Zea mays BIPE2 (Luminal-binding protein 2)

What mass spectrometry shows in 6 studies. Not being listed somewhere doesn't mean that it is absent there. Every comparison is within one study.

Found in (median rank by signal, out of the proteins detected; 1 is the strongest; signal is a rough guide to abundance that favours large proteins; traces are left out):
- root (Zea mays with Herbaspirillum seropedicae)	#83 of 1000 (1 study)
- root	#220 of 1600 (2 studies, 91 to 340)
- embryo	#240 of 1700 (1 study)
- callus	#310 of 1400 (1 study)
- leaf (Zea mays with Bipolaris maydis)	#270 of 680 (1 study)

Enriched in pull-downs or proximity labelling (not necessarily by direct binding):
- GFP-ZmENR1 pull-down vs wild-type control pull-down — anti-GFP pull-downs from chloroplasts isolated from maize anthers — quantified only in GFP-ZmENR1 (n=3)